# PP_1526 (Beta-(1-3)-glucosyl transferase, putative), Pseudomonas putida

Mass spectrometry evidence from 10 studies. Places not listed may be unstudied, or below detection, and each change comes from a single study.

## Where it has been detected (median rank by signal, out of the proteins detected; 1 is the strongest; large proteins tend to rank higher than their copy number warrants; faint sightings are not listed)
- cultured cells  #1200 of 2100 (7 studies, 480 to 2000)

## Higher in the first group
- isoprenol vs no isoprenol, in Pseudomonas putida KT2440 strain HGL0640 cultured in M9 glucose medium: 2.1x (n=3)
- acetate vs glucose as carbon source, in Pseudomonas putida KT2440 wild-type strain cultures: 3.3x (n=3)
- 1 g/L isoprenol vs glucose, in Pseudomonas putida KT2440 wild-type cells carrying plasmid pTE518: 4.6x (n=2)
- 2 g/L isoprenol vs glucose, in Pseudomonas putida KT2440 wild-type cells carrying plasmid pTE518: 3.8x (n=2)

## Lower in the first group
- CRISPRi PP_0368+PP_0751+PP_0813 vs control strain, in Pseudomonas putida KT2440 CRISPRi strains engineered for isoprenol production: 3.1x (n=3)
- CRISPRi PP_0368+PP_0812+PP_0814 vs control strain, in Pseudomonas putida KT2440 CRISPRi strains engineered for isoprenol production: 2.9x (n=3)
- CRISPRi PP_0812+PP_0813+PP_0814 vs control strain, in Pseudomonas putida KT2440 CRISPRi strains engineered for isoprenol production: 3.3x (n=3)
- acetate-evolved clone vs parental strain, both grown in 100 mM acetate, in genome-reduced Pseudomonas putida KT2440 SEM1.4 cells grown on acetate minimal medium: 4.5x (n=4)